LOC107051217 (glyceraldehyde-3-phosphate dehydrogenase (phosphorylating)), Gallus gallus [A0A8V0X2I8]

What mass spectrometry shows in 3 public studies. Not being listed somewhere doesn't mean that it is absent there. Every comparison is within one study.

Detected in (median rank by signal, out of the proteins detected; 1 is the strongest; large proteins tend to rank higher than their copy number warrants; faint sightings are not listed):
- DT40 cells	#850 of 4100 (1 study)
- brain	#2500 of 6300 (1 study)

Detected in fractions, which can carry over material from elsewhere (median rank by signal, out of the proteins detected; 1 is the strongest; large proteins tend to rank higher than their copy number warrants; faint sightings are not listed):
- DT40 cells, chromatin	#700 of 4200 (1 study)

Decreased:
- chondrogenic micromass cultures from chicken embryonic limb bud chondroprogenitor cells; day 6 vs day 1 of chondrogenic culture: 3.1-fold (n=3)